## 14-HDHA

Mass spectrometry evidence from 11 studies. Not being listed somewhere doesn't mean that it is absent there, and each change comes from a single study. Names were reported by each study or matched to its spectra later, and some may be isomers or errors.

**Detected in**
blood serum (Mus musculus)  4 studies
blood plasma (Homo sapiens)  3 studies
feces (Homo sapiens)  1 study
liver (Macaca fascicularis)  1 study
blood serum (Macaca fascicularis)  1 study
hepatic portal vein serum (Macaca fascicularis)  1 study
C10 cells (Mus musculus)  1 study
liver (Mus musculus)  1 study

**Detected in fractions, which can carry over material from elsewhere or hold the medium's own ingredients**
bone marrow-derived macrophages, culture medium (Mus musculus)  1 study

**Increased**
SACM (1%, 3 h) vs untreated, wild type — supernatants of polarized bone marrow-derived macrophages from female mice (polarization phenotype not specified per column) — 15-fold (n=4)
SACM (1%, 3 h) vs untreated, wild type — supernatants of polarized bone marrow-derived macrophages from male mice (polarization phenotype not specified per column) — 6.3-fold (n=5)
colorectal adenoma vs healthy controls — human feces — 6.1-fold (n=30)
colorectal cancer vs healthy controls — human feces — 4.7-fold (n=30)